Plasma metabolites of Dp16 Down syndrome model mice versus wild-type mice on a low-fat diet

Dp16 mice carry a duplicated segment of mouse chromosome 16 that corresponds to part of human chromosome 21, so they model trisomy 21 (Down syndrome). Male and female Dp16 and wild-type mice ate a low-fat control diet (6% of calories from fat) for 8 weeks from 28 days of age. Plasma from cardiac blood was profiled for small polar metabolites by reversed-phase LC-MS in positive ion mode.

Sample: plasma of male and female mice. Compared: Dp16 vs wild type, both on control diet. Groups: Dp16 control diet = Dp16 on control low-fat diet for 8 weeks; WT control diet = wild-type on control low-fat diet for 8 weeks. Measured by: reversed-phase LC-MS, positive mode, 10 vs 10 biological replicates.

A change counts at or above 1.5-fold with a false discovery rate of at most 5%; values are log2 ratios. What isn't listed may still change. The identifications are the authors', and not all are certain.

Of 75 compounds tested, none was higher and 1 lower in “Dp16 control diet” than in “WT control diet”.

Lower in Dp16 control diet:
  Nicotinamide — -0.8

Nicotinamide, a form of vitamin B3 and a precursor of NAD+, was lower in Dp16 plasma than in wild-type plasma on the control diet.